== Chlamydomonas reinhardtii CHLRE_13g561850v5 Carbohydrate kinase PfkB domain-containing protein ==

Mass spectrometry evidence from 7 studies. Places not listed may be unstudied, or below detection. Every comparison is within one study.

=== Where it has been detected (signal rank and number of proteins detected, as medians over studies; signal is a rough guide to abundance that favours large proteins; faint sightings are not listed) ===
  cultured cells; #1900 of 3600 (5 studies, 1400 to 4500)

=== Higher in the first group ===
  very low CO2 (24 h) vs high CO2, in CP12 deletion mutant — Chlamydomonas reinhardtii CC-4349 cells grown photoautotrophically — 1.5-fold (n=6)

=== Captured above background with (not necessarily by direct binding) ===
  uL5c-HA pull-down vs untagged control, both at 25 °C — anti-HA pull-downs of plastid ribosomes (uL5c-HA) from Chlamydomonas reinhardtii CC-1690 cells vs anti-HA pull-downs from Chlamydomonas reinhardtii CC-1690 cells without HA-tagged protein — quantified only in L5-HA 25C (n=3)
  uL5c-HA pull-down vs untagged control, both after 180 min at 40 °C — anti-HA pull-downs of plastid ribosomes (uL5c-HA) from Chlamydomonas reinhardtii CC-1690 cells vs anti-HA pull-downs from Chlamydomonas reinhardtii CC-1690 cells without HA-tagged protein — quantified only in L5-HA 180 min heat (n=3)